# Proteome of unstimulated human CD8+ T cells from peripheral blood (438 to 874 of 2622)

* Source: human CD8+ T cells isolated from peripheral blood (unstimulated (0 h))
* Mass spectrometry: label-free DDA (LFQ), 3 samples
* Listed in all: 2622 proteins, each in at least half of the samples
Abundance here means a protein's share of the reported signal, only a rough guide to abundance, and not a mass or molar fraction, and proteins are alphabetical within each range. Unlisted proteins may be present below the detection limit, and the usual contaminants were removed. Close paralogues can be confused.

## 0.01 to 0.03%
* AP2-associated protein kinase 1 (AAK1)
* Alanine--tRNA ligase, cytoplasmic (AARS1)
* ATP-binding cassette sub-family F member 1 (ABCF1)
* Putative protein-lysine deacylase ABHD14B (ABHD14B)
* Very long-chain specific acyl-CoA dehydrogenase, mitochondrial (ACADVL)
* Arf-GAP with coiled-coil, ANK repeat and PH domain-containing protein 1 (ACAP1)
* Acetyl-CoA acetyltransferase, mitochondrial (ACAT1)
* Apoptotic chromatin condensation inducer in the nucleus (ACIN1)
* ATP-citrate synthase (ACLY)
* Low molecular weight phosphotyrosine protein phosphatase (ACP1)
* Actin-like protein 6A (ACTL6A)
* Beta-centractin (ACTR1B)
* Double-stranded RNA-specific adenosine deaminase (ADAR)
* Alpha-adducin (ADD1)
* Gamma-adducin (ADD3)
* Adenylosuccinate lyase (ADSL)
* Adenosylhomocysteinase (AHCY)
* Activator of 90 kDa heat shock protein ATPase homolog 1 (AHSA1)
* Apoptosis-inducing factor 1, mitochondrial (AIFM1)
* AH receptor-interacting protein (AIP)
* Aldo-keto reductase family 1 member A1 (AKR1A1)
* Aldo-keto reductase family 1 member B1 (AKR1B1)
* Arachidonate 5-lipoxygenase-activating protein (ALOX5AP)
* Serine/threonine-protein phosphatase 6 regulatory ankyrin repeat subunit B (ANKRD44)
* Acidic leucine-rich nuclear phosphoprotein 32 family member A (ANP32A)
* Acidic leucine-rich nuclear phosphoprotein 32 family member B (ANP32B)
* Acidic leucine-rich nuclear phosphoprotein 32 family member E (ANP32E)
* Annexin A7 (ANXA7)
* AP-2 complex subunit beta (AP2B1)
* Amyloid beta A4 precursor protein-binding family B member 1-interacting protein (APBB1IP)
* Acylamino-acid-releasing enzyme (APEH)
* Apoptosis inhibitor 5 (API5)
* Adipocyte plasma membrane-associated protein (APMAP)
* Coatomer subunit delta (ARCN1)
* Rho GTPase-activating protein 1 (ARHGAP1)
* Rho GTPase-activating protein 25 (ARHGAP25)
* Actin-related protein 2/3 complex subunit 5-like protein (ARPC5L)
* Acid ceramidase (ASAH1)
* Serine-protein kinase ATM (ATM)
* Sodium/potassium-transporting ATPase subunit alpha-1 (ATP1A1)
* Sarcoplasmic/endoplasmic reticulum calcium ATPase 3 (ATP2A3)
* ATP synthase F(1) complex subunit gamma, mitochondrial (ATP5F1C)
* ATP synthase F(0) complex subunit f, mitochondrial (ATP5MF)
* ATP synthase peripheral stalk subunit b, mitochondrial (ATP5PB)
* ATP synthase peripheral stalk subunit F6, mitochondrial (ATP5PF)
* Beta-2-microglobulin (B2M)
* BPTF-associated chromatin complex component 1 (BACC1)
* Myc box-dependent-interacting protein 1 (BIN1)
* RecQ-like DNA helicase BLM (BLM)
* Transcription factor BTF3 (BTF3)
* Mitotic checkpoint protein BUB3 (BUB3)
* Calcium-binding protein 39 (CAB39)
* Calcyclin-binding protein (CACYBP)
* Multifunctional protein CAD (CAD)
* Macrophage-capping protein (CAPG)
* Calpain-2 catalytic subunit (CAPN2)
* F-actin-capping protein subunit alpha-2 (CAPZA2)
* Calpastatin (CAST)
* Catalase (CAT)
* Carbonyl reductase [NADPH] 1 (CBR1)
* T-cell surface glycoprotein CD3 epsilon chain (CD3E)
* T-cell surface glycoprotein CD8 alpha chain (CD8A)
* Hsp90 co-chaperone Cdc37 (CDC37)
* Cell division cycle 5-like protein (CDC5L)
* Chromodomain-helicase-DNA-binding protein 4 (CHD4)
* UMP-CMP kinase (CMPK1)
* Coatomer subunit beta (COPB1)
* Coatomer subunit beta' (COPB2)
* Coatomer subunit gamma-1 (COPG1)
* Cytochrome c oxidase subunit 5B, mitochondrial (COX5B)
* Cytochrome c oxidase subunit 7A2, mitochondrial (COX7A2)
* Copine-1 (CPNE1)
* Copine-3 (CPNE3)
* Crk-like protein (CRKL)
* Cytokine receptor-like factor 3 (CRLF3)
* Quinone oxidoreductase (CRYZ)
* Casein kinase II subunit alpha (CSNK2A1/CSNK2A3)
* Cathepsin D (CTSD)
* Cytochrome b5 type B (CYB5B)
* NADH-cytochrome b5 reductase 3 (CYB5R3)
* Drebrin-like protein (DBNL)
* m7GpppX diphosphatase (DCPS)
* Dynactin subunit 4 (DCTN4)
* DNA damage-binding protein 1 (DDB1)
* Dolichyl-diphosphooligosaccharide--protein glycosyltransferase 48 kDa subunit (DDOST)
* D-dopachrome decarboxylase (DDT/DDTL)
* ATP-dependent RNA helicase DDX18 (DDX18)
* Nucleolar RNA helicase 2 (DDX21)
* ATP-dependent RNA helicase DDX3X (DDX3X)
* Probable ATP-dependent RNA helicase DDX6 (DDX6)
* 2,4-dienoyl-CoA reductase [(3E)-enoyl-CoA-producing], mitochondrial (DECR1)
* Differentially expressed in FDCP 6 homolog (DEF6)
* Protein DEK (DEK)
* H/ACA ribonucleoprotein complex subunit DKC1 (DKC1)
* Dihydrolipoyllysine-residue acetyltransferase component of pyruvate dehydrogenase complex, mitochondrial (DLAT)
* Dihydrolipoyl dehydrogenase, mitochondrial (DLD)
* Dihydrolipoyllysine-residue succinyltransferase component of 2-oxoglutarate dehydrogenase complex, mitochondrial (DLST)
* DnaJ homolog subfamily C member 13 (DNAJC13)
* DnaJ homolog subfamily C member 8 (DNAJC8)
* DnaJ homolog subfamily C member 9 (DNAJC9)
* Dynamin-2 (DNM2)
* Aspartyl aminopeptidase (DNPEP)
* Dedicator of cytokinesis protein 2 (DOCK2)
* Dedicator of cytokinesis protein 8 (DOCK8)
* Dihydropyrimidinase-related protein 2 (DPYSL2)
* Delta(3,5)-Delta(2,4)-dienoyl-CoA isomerase, mitochondrial (ECH1)
* Enoyl-CoA hydratase, mitochondrial (ECHS1)
* Elongation factor 1-beta (EEF1B2)
* Eukaryotic translation initiation factor 1 (EIF1/EIF1B)
* Eukaryotic translation initiation factor 1A, Y-chromosomal (EIF1AY)
* Eukaryotic translation initiation factor 2 subunit 1 (EIF2S1)
* Eukaryotic translation initiation factor 2 subunit 3 (EIF2S3/EIF2S3B)
* Eukaryotic translation initiation factor 3 subunit B (EIF3B)
* Eukaryotic translation initiation factor 3 subunit C (EIF3C/EIF3CL)
* Eukaryotic translation initiation factor 3 subunit D (EIF3D)
* Eukaryotic translation initiation factor 3 subunit E (EIF3E)
* Eukaryotic translation initiation factor 3 subunit F (EIF3F)
* Eukaryotic translation initiation factor 3 subunit G (EIF3G)
* Eukaryotic translation initiation factor 3 subunit L (EIF3L)
* Eukaryotic translation initiation factor 3 subunit M (EIF3M)
* Eukaryotic initiation factor 4A-II (EIF4A2)
* Eukaryotic translation initiation factor 4H (EIF4H)
* Eukaryotic translation initiation factor 5B (EIF5B)
* Eukaryotic translation initiation factor 6 (EIF6)
* Neutrophil elastase (ELANE)
* ELAV-like protein 1 (ELAVL1)
* Engulfment and cell motility protein 1 (ELMO1)
* Echinoderm microtubule-associated protein-like 4 (EML4)
* Gamma-enolase (ENO2)
* Alpha-endosulfine (ENSA)
* Protein 4.1 (EPB41)
* Bifunctional glutamate/proline--tRNA ligase (EPRS1)
* Endoplasmic reticulum aminopeptidase 1 (ERAP1)
* ERO1-like protein alpha (ERO1A)
* Endoplasmic reticulum resident protein 29 (ERP29)
* S-formylglutathione hydrolase (ESD)
* Extended synaptotagmin-2 (ESYT2)
* Electron transfer flavoprotein subunit beta (ETFB)
* RNA-binding protein EWS (EWSR1)
* Protein FAM107B (FAM107B)
* Phenylalanine--tRNA ligase alpha subunit (FARSA)
* Phenylalanine--tRNA ligase beta subunit (FARSB)
* Ubiquitin-like FUBI-ribosomal protein eS30 fusion protein (FAU)
* Flap endonuclease 1 (FEN1)
* Fumarate hydratase, mitochondrial (FH)
* Peptidyl-prolyl cis-trans isomerase FKBP3 (FKBP3)
* Peptidyl-prolyl cis-trans isomerase FKBP4 (FKBP4)
* Peptidyl-prolyl cis-trans isomerase FKBP5 (FKBP5)
* Protein flightless-1 homolog (FLII)
* Filamin-B (FLNB)
* Formin-binding protein 1 (FNBP1)
* Ras GTPase-activating protein-binding protein 1 (G3BP1)
* Glycine--tRNA ligase (GARS1)
* Trifunctional purine biosynthetic protein adenosine-3 (GART)
* Glutamine amidotransferase-like class 1 domain-containing protein 3, mitochondrial (GATD3)
* Guanylate-binding protein 1 (GBP1)
* Guanylate-binding protein 2 (GBP2)
* Stalled ribosome sensor GCN1 (GCN1)
* Rab GDP dissociation inhibitor alpha (GDI1)
* Lactoylglutathione lyase (GLO1)
* Glyoxalase domain-containing protein 4 (GLOD4)
* Glutaminase kidney isoform, mitochondrial (GLS)
* Guanine nucleotide-binding protein G(I)/G(S)/G(T) subunit beta-1 (GNB1)
* Aspartate aminotransferase, cytoplasmic (GOT1)
* GRB2-related adapter protein 2 (GRAP2)
* Growth factor receptor-bound protein 2 (GRB2)
* Glutathione S-transferase omega-1 (GSTO1)
* General transcription factor II-I (GTF2I)
* Granzyme A (GZMA)
* Granzyme H (GZMH)
* Granzyme K (GZMK)
* Granzyme M (GZMM)
* Hydroxyacyl-coenzyme A dehydrogenase, mitochondrial (HADH)
* Histidine--tRNA ligase, cytoplasmic (HARS1)
* Histone deacetylase 1 (HDAC1)
* Adenosine 5'-monophosphoramidase HINT1 (HINT1)
* HLA class I histocompatibility antigen, C alpha chain (HLA-C)
* Non-histone chromosomal protein HMG-17 (HMGN2/HMGN3)
* Heme oxygenase 2 (HMOX2)
* Heterogeneous nuclear ribonucleoprotein A/B (HNRNPAB)
* Heterogeneous nuclear ribonucleoprotein H2 (HNRNPH2)
* Heterogeneous nuclear ribonucleoprotein U-like protein 1 (HNRNPUL1)
* Heat shock protein 105 kDa (HSPH1)
* Hypoxia up-regulated protein 1 (HYOU1)
* Isoleucine--tRNA ligase, cytoplasmic (IARS1)
* Isoleucine--tRNA ligase, mitochondrial (IARS2)
* Isocitrate dehydrogenase [NAD] subunit alpha, mitochondrial (IDH3A)
* Gamma-interferon-inducible protein 16 (IFI16)
* Inosine-5'-monophosphate dehydrogenase 2 (IMPDH2)
* Phosphatidylinositol 3,4,5-trisphosphate 5-phosphatase 1 (INPP5D)
* Importin-5 (IPO5)
* Integrin alpha-L (ITGAL)
* Integrin beta-2 (ITGB2)
* Lysine--tRNA ligase (KARS1)
* Cytosol aminopeptidase (LAP3)
* Leucine--tRNA ligase, cytoplasmic (LARS1)
* Lymphocyte cytosolic protein 2 (LCP2)
* Galectin-1 (LGALS1)
* Lon protease homolog, mitochondrial (LONP1)
* Leupaxin (LPXN)
* Leucine-rich PPR motif-containing protein, mitochondrial (LRPPRC)
* Leucine-rich repeat flightless-interacting protein 1 (LRRFIP1)
* U6 snRNA-associated Sm-like protein LSm2 (LSM2)
* U6 snRNA-associated Sm-like protein LSm8 (LSM8)
* Putative RNA-binding protein Luc7-like 2 (LUC7L2)
* Protein mago nashi homolog 2 (MAGOHB)
* Dual specificity mitogen-activated protein kinase kinase 1 (MAP2K1)
* Microtubule-associated protein 4 (MAP4)
* Mitogen-activated protein kinase 1 (MAPK1)
* NAD-dependent malic enzyme, mitochondrial (ME2)
* Metastasis-associated protein MTA2 (MTA2)
* S-methyl-5'-thioadenosine phosphorylase (MTAP)
* Mitochondrial carrier homolog 2 (MTCH2)
* Protein LYRIC (MTDH)
* Myotrophin (MTPN)
* Unconventional myosin-If (MYO1F)
* Nascent polypeptide-associated complex subunit alpha (NACA)
* Nucleosome assembly protein 1-like 1 (NAP1L1)
* Alpha-soluble NSF attachment protein (NAPA)
* Asparagine--tRNA ligase, cytoplasmic (NARS1)
* Nuclear autoantigenic sperm protein (NASP)
* NADH dehydrogenase [ubiquinone] 1 alpha subcomplex subunit 9, mitochondrial (NDUFA9)
* NADH-ubiquinone oxidoreductase 75 kDa subunit, mitochondrial (NDUFS1)
* NADH dehydrogenase [ubiquinone] iron-sulfur protein 3, mitochondrial (NDUFS3)
* NADH dehydrogenase [ubiquinone] flavoprotein 1, mitochondrial (NDUFV1)
* Nuclear factor NF-kappa-B p105 subunit (NFKB1)
* Protein NipSnap homolog 1 (NIPSNAP1)
* Nucleoside diphosphate kinase A (NME1)
* Puromycin-sensitive aminopeptidase (NPEPPS)
* NSFL1 cofactor p47 (NSFL1C)
* RNA cytosine C(5)-methyltransferase NSUN2 (NSUN2)
* Cleavage and polyadenylation specificity factor subunit 5 (NUDT21)
* Nuclear pore membrane glycoprotein 210 (NUP210)
* Nuclear transport factor 2 (NUTF2)
* Obg-like ATPase 1 (OLA1)
* Osteoclast-stimulating factor 1 (OSTF1)
* Ubiquitin thioesterase OTUB1 (OTUB1)
* Succinyl-CoA:3-ketoacid coenzyme A transferase 1, mitochondrial (OXCT1)
* Polyadenylate-binding protein 2 (PABPN1)
* Platelet-activating factor acetylhydrolase IB subunit alpha2 (PAFAH1B2)
* Bifunctional phosphoribosylaminoimidazole carboxylase/phosphoribosylaminoimidazole succinocarboxamide synthetase (PAICS)
* Serine/threonine-protein kinase PAK 2 (PAK2)
* Protein PAXX (PAXX)
* Poly(rC)-binding protein 2 (PCBP2)
* Protein-L-isoaspartate(D-aspartate) O-methyltransferase (PCMT1)
* Pyruvate dehydrogenase E1 component subunit beta, mitochondrial (PDHB)
* Sister chromatid cohesion protein PDS5 homolog A (PDS5A)
* Sister chromatid cohesion protein PDS5 homolog B (PDS5B)
* ATP-dependent 6-phosphofructokinase, liver type (PFKL)
* ATP-dependent 6-phosphofructokinase, platelet type (PFKP)
* 6-phosphogluconolactonase (PGLS)
* Phosphoglucomutase-1 (PGM1)
* Protein PML (PML)
* Inorganic pyrophosphatase (PPA1)
* Phostensin (PPP1R18)
* Protein phosphatase 1 regulatory subunit 7 (PPP1R7)
* Serine/threonine-protein phosphatase 6 regulatory subunit 1 (PPP6R1)
* Thioredoxin-dependent peroxide reductase, mitochondrial (PRDX3)
* Prolyl endopeptidase (PREP)
* Bone marrow proteoglycan (PRG2)
* cAMP-dependent protein kinase catalytic subunit beta (PRKACB)
* cAMP-dependent protein kinase type I-alpha regulatory subunit (PRKAR1A)
* cAMP-dependent protein kinase type II-alpha regulatory subunit (PRKAR2A)
* Protein kinase C beta type (PRKCB)
* Glucosidase 2 subunit beta (PRKCSH)
* Pre-mRNA-processing factor 19 (PRPF19)
* Ribose-phosphate pyrophosphokinase 2 (PRPS2)
* Phosphoribosyl pyrophosphate synthase-associated protein 2 (PRPSAP2)
* Proteasome subunit alpha type-3 (PSMA3)
* Proteasome subunit alpha type-4 (PSMA4)
* Proteasome subunit alpha type-6 (PSMA6)
* Proteasome subunit beta type-1 (PSMB1)
* Proteasome subunit beta type-10 (PSMB10)
* Proteasome subunit beta type-2 (PSMB2)
* Proteasome subunit beta type-3 (PSMB3)
* Proteasome subunit beta type-4 (PSMB4)
* Proteasome subunit beta type-8 (PSMB8)
* Proteasome subunit beta type-9 (PSMB9)
* 26S proteasome regulatory subunit 7 (PSMC2)
* 26S proteasome regulatory subunit 6A (PSMC3)
* 26S proteasome regulatory subunit 6B (PSMC4)
* 26S proteasome regulatory subunit 8 (PSMC5)
* 26S proteasome regulatory subunit 10B (PSMC6)
* 26S proteasome non-ATPase regulatory subunit 1 (PSMD1)
* 26S proteasome non-ATPase regulatory subunit 11 (PSMD11)
* 26S proteasome non-ATPase regulatory subunit 2 (PSMD2)
* 26S proteasome non-ATPase regulatory subunit 3 (PSMD3)
* 26S proteasome non-ATPase regulatory subunit 6 (PSMD6)
* Paraspeckle component 1 (PSPC1)
* Phosphatidylinositol 3,4,5-trisphosphate 3-phosphatase and dual-specificity protein phosphatase PTEN (PTEN)
* Serine/threonine-protein phosphatase 2A activator (PTPA)
* Protein tyrosine phosphatase receptor type C-associated protein (PTPRCAP)
* Poly(U)-binding-splicing factor PUF60 (PUF60)
* Transcriptional activator protein Pur-alpha (PURA)
* Ras-related protein Rab-5C (RAB5C)
* Ras-related protein Rab-6A (RAB6A/RAB6B)
* UV excision repair protein RAD23 homolog B (RAD23B)
* RNA-binding protein Raly (RALY)
* Ran-specific GTPase-activating protein (RANBP1)
* E3 SUMO-protein ligase RanBP2 (RANBP2)
* RAS protein activator like-3 (RASAL3)
* RNA-binding protein 14 (RBM14)
* RNA-binding protein 3 (RBM3)
* RNA-binding protein 39 (RBM39)
* RNA-binding protein 8A (RBM8A)
* Regulator of chromosome condensation (RCC1)
* Protein RCC2 (RCC2)
* CapZ-interacting protein (RCSD1)
* ATP-dependent DNA helicase Q1 (RECQL)
* Regulator of G-protein signaling 10 (RGS10)
* Transforming protein RhoA (RHOA/RHOC)
* Rho-related GTP-binding protein RhoG (RHOG)
* Eosinophil cationic protein (RNASE3)
* Ribonuclease inhibitor (RNH1)
* Aminopeptidase B (RNPEP)
* RNA-binding protein RO60 (RO60)
* Replication protein A 14 kDa subunit (RPA3)
* Large ribosomal subunit protein uL16 (RPL10)
* Large ribosomal subunit protein uL13 (RPL13A/RPL13AP3)
* Large ribosomal subunit protein eL14 (RPL14)
* Large ribosomal subunit protein eL20 (RPL18A)
* Large ribosomal subunit protein eL19 (RPL19)
* Large ribosomal subunit protein uL14 (RPL23)
* Large ribosomal subunit protein eL24 (RPL24)
* Large ribosomal subunit protein uL24 (RPL26/RPL26L1)
* Large ribosomal subunit protein uL15 (RPL27A)
* Large ribosomal subunit protein eL28 (RPL28)
* Large ribosomal subunit protein uL29 (RPL35)
* Large ribosomal subunit protein eL36 (RPL36)
* Large ribosomal subunit protein eL38 (RPL38)
* Large ribosomal subunit protein uL2 (RPL8)
* Small ribosomal subunit protein uS17 (RPS11)
* Small ribosomal subunit protein uS10 (RPS20)
* Small ribosomal subunit protein eS21 (RPS21)
* Small ribosomal subunit protein uS12 (RPS23)
* Small ribosomal subunit protein eS24 (RPS24)
* Small ribosomal subunit protein eS26 (RPS26/RPS26P11)
* Small ribosomal subunit protein eS27 (RPS27)
* Small ribosomal subunit protein eS28 (RPS28)
* Small ribosomal subunit protein uS14 (RPS29)
* Ribosomal L1 domain-containing protein 1 (RSL1D1)
* RNA transcription, translation and transport factor protein (RTRAF)
* RuvB-like 2 (RUVBL2)
* Protein S100-A6 (S100A6)
* Protein S100-B (S100B)
* SUMO-activating enzyme subunit 1 (SAE1)
* Scaffold attachment factor B1 (SAFB)
* SAP domain-containing ribonucleoprotein (SARNP)
* Spliceosome associated factor 3, U4/U6 recycling protein (SART3)
* SAM and SH3 domain-containing protein 3 (SASH3)
* Succinate dehydrogenase [ubiquinone] iron-sulfur subunit, mitochondrial (SDHB)
* Vesicle-trafficking protein SEC22b (SEC22B)
* Selenoprotein H (SELENOH)
* Serpin B6 (SERPINB6)
* Splicing factor 1 (SF1)
* Splicing factor 3A subunit 3 (SF3A3)
* N-sulphoglucosamine sulphohydrolase (SGSH)
* SH2 domain-containing protein 1A (SH2D1A)
* Serine hydroxymethyltransferase, mitochondrial (SHMT2)
* Mitochondrial 2-oxoglutarate/malate carrier protein (SLC25A11)
* ADP/ATP translocase 2 (SLC25A5)
* Schlafen family member 5 (SLFN5)
* SWI/SNF-related matrix-associated actin-dependent regulator of chromatin subfamily A member 5 (SMARCA5)
* Structural maintenance of chromosomes protein 3 (SMC3)
* Structural maintenance of chromosomes flexible hinge domain-containing protein 1 (SMCHD1)
* U1 small nuclear ribonucleoprotein 70 kDa (SNRNP70)
* U1 small nuclear ribonucleoprotein A (SNRPA)
* U2 small nuclear ribonucleoprotein A' (SNRPA1)
* Small nuclear ribonucleoprotein Sm D3 (SNRPD3)
* Small nuclear ribonucleoprotein E (SNRPE)
* Small nuclear ribonucleoprotein-associated protein N (SNRPN/SNRPB)
* Sorcin (SRI)
* Signal recognition particle 9 kDa protein (SRP9)
* Serine/arginine repetitive matrix protein 2 (SRRM2)
* Serrate RNA effector molecule homolog (SRRT)
* Serine/arginine-rich splicing factor 2 (SRSF2)
* Serine/arginine-rich splicing factor 3 (SRSF3)
* Serine/arginine-rich splicing factor 4 (SRSF4)
* FACT complex subunit SSRP1 (SSRP1)
* Hsc70-interacting protein (ST13/ST13P4/ST13P5)
* Signal transducer and activator of transcription 3 (STAT3)
* Signal transducer and activator of transcription 5A (STAT5A)
* Serine/threonine-protein kinase 10 (STK10)
* Serine/threonine-protein kinase 26 (STK26)
* Stathmin (STMN1)
* Succinate--CoA ligase [GDP-forming] subunit beta, mitochondrial (SUCLG2)
* FACT complex subunit SPT16 (SUPT16H)
* TATA-binding protein-associated factor 2N (TAF15)
* Antigen peptide transporter 1 (TAP1)
* Antigen peptide transporter 2 (TAP2)
* TAR DNA-binding protein 43 (TARDBP)
* Carabin (TBC1D10C)
* TBC1 domain family member 5 (TBC1D5)
* Tubulin-specific chaperone A (TBCA)
* Transcription elongation factor A protein 1 (TCEA1)
* Treacle protein (TCOF1)
* Transcription factor A, mitochondrial (TFAM)
* THUMP domain-containing protein 1 (THUMPD1)
* Voltage-gated monoatomic cation channel TMEM109 (TMEM109)
* Transmembrane protein 43 (TMEM43)
* Tropomodulin-3 (TMOD3)
* DNA topoisomerase 1 (TOP1)
* DNA topoisomerase 2-beta (TOP2B)
* Torsin-1A-interacting protein 1 (TOR1AIP1)
* Tripeptidyl-peptidase 2 (TPP2)
* Translationally-controlled tumor protein (TPT1)
* Transformer-2 protein homolog beta (TRA2B)
* TRAF3-interacting JNK-activating modulator (TRAF3IP3)
* Translin (TSN)
* Titin (TTN)
* Thioredoxin (TXN)
* Thioredoxin reductase 1, cytoplasmic (TXNRD1)
* Splicing factor U2AF 35 kDa subunit (U2AF1)
* Splicing factor U2AF 65 kDa subunit (U2AF2)
* SUMO-activating enzyme subunit 2 (UBA2)
* Ubiquitin-like modifier-activating enzyme 6 (UBA6)
* SUMO-conjugating enzyme UBC9 (UBE2I)
* Ubiquitin-like domain-containing CTD phosphatase 1 (UBLCP1)
* Nucleolar transcription factor 1 (UBTF)
* Ubiquitin-fold modifier 1 (UFM1)
* UDP-glucose 6-dehydrogenase (UGDH)
* UDP-glucose:glycoprotein glucosyltransferase 1 (UGGT1)
* Cytochrome b-c1 complex subunit 1, mitochondrial (UQCRC1)
* Cytochrome b-c1 complex subunit Rieske, mitochondrial (UQCRFS1/UQCRFS1P1)
* Ubiquitin carboxyl-terminal hydrolase 14 (USP14)
* Ubiquitin carboxyl-terminal hydrolase 7 (USP7)
* Valine--tRNA ligase (VARS1)
* Vasodilator-stimulated phosphoprotein (VASP)
* Vacuolar protein sorting-associated protein 35 (VPS35)
* Vacuolar protein sorting-associated protein 4B (VPS4B)
* Tryptophan--tRNA ligase, cytoplasmic (WARS1)
* Actin nucleation-promoting factor WAS (WAS)
* WAS/WASL-interacting protein family member 1 (WIPF1)
* Exportin-1 (XPO1)
* Tyrosine--tRNA ligase, cytoplasmic (YARS1)
* 14-3-3 protein gamma (YWHAG)
* Zinc finger CCCH-type antiviral protein 1 (ZC3HAV1)